# Human plasma extracellular vesicle proteins 1 month after liposomal amphotericin B for visceral leishmaniasis versus active disease

Plasma was taken from patients with active visceral leishmaniasis caused by Leishmania infantum, and from a separate group of patients 1 month after completing liposomal amphotericin B treatment. Each group's plasma was pooled. Extracellular vesicles were then isolated by size-exclusion chromatography and ultracentrifugation and compared by isobaric-tag mass spectrometry.

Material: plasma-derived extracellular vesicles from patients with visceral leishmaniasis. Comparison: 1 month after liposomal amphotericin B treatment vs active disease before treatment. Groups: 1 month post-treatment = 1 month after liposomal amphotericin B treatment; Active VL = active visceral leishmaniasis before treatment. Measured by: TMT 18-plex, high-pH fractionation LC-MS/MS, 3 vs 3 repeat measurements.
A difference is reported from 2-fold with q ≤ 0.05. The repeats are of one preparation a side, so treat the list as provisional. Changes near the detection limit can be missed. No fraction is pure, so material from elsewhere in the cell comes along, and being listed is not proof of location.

Of 304 proteins compared, 23 were higher and 26 lower in “1 month post-treatment” than in “Active VL”.

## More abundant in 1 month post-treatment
SLC4A1: 8.3x, 3/3 agree; LPA: 6.1x, 3/3 agree; GP1BB: 5.1x, 3/3 agree; ANXA11: 3.9x, 3/3 agree; ITGB3: 3.7x, 3/3 agree; ITGA2B: 3.2x, 3/3 agree; APCS: 3.2x, 3/3 agree; RBP4: 2.9x, 3/3 agree; FGA: 2.7x, 3/3 agree; STOM: 2.6x, 3/3 agree; FN1: 2.5x, 3/3 agree; ROCK1: 2.3x, 3/3 agree; VCP: 2.3x, 3/3 agree; CAVIN2: 2.3x, 3/3 agree; ANXA3: 2.3x, 3/3 agree; FGB: 2.2x, 3/3 agree; FGG: 2.2x, 3/3 agree; YWHAZ: 2.2x, 3/3 agree; MPIG6B: 2x, 3/3 agree; ECM1: 2x, 3/3 agree; APOD: 2x, 3/3 agree; PGLYRP2: 2x, 3/3 agree; CD9: 2x, 3/3 agree.

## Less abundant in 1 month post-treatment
SAA2: 7.6x, 3/3 agree; WARS1: 6.9x, 3/3 agree; SERPINA1: 6.6x, 3/3 agree; CRP: 5x, 3/3 agree; HBB: 4.5x, 3/3 agree; SAA1: 4.5x, 3/3 agree; HBA1: 3.5x, 3/3 agree; CAMP: 3.4x, 3/3 agree; SERPINA3: 2.7x, 3/3 agree.
APOE: 2.7x, 3/3 agree; LCP1: 2.7x, 3/3 agree; ORM1: 2.6x, 3/3 agree; VWF: 2.5x, 3/3 agree; APOC4: 2.4x, 3/3 agree; HSP90AB1: 2.3x, 3/3 agree; ITIH3: 2.3x, 3/3 agree; HABP2: 2.2x, 3/3 agree; H2BC17/H2BC3/H2BC21/…: 2.2x, 3/3 agree.
PYGL: 2.2x, 3/3 agree; LRG1: 2.2x, 3/3 agree; PLTP: 2.1x, 3/3 agree; PGD: 2.1x, 3/3 agree; F10: 2.1x, 3/3 agree; DBH: 2x, 3/3 agree; CFHR4: 2x, 3/3 agree; APOH: 2x, 3/3 agree.

The inflammatory acute-phase response recedes after treatment. Serum amyloid A-1 and A-2, C-reactive protein, alpha-1-antitrypsin, alpha-1-antichymotrypsin, alpha-1-acid glycoprotein 1 and leucine-rich alpha-2-glycoprotein are all lower. Platelet membrane proteins (glycoprotein Ib beta, integrins alpha-IIb and beta-3, CD9) and the red-cell protein band 3 are higher, consistent with a greater contribution of blood-cell-derived vesicles. Each side is one pool of different patients, so the replicates are technical and some differences may come from the individuals pooled or from sample handling.